# Rattus norvegicus Siglec1, Sialoadhesin

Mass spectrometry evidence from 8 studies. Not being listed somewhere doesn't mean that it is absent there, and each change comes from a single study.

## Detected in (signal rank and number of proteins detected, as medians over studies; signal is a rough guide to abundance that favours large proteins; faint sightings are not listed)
- biotube graft; rank 64 of 1600 (1 study)
- NR8383 cells; rank 960 of 6000 (1 study)
- skeletal muscle; rank 1200 of 3400 (1 study)
- cerebral cortex; rank 2600 of 3900 (1 study)
- testis; rank 3900 of 5600 (1 study)
- heart; rank 4500 of 6700 (1 study)

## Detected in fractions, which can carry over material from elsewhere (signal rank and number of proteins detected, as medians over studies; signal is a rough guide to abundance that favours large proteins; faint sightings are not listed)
- spleen, extracellular matrix extract; rank 57 of 480 (1 study)

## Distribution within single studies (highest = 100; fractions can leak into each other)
- skeletal muscle 100, testis 15, lung 12

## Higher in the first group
- 24 h after oleic acid vs before treatment [lung tissue of rats]: 1.7-fold (n=3)

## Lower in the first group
- angiotumoroid (tumor cells plus microvascular fragments) vs microvascular fragment spheroid [angiotumoroids of primary rat breast tumor cells co-cultured with adipose-derived microvascular fragments in low-attachment culture vs spheroids of rat adipose-derived microvascular fragments grown in low-attachment culture]: quantified only in MVF spheroid (n=4)

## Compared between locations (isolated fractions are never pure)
- leg muscle vs kidney [Rattus norvegicus]: quantified only in leg muscle (n=4)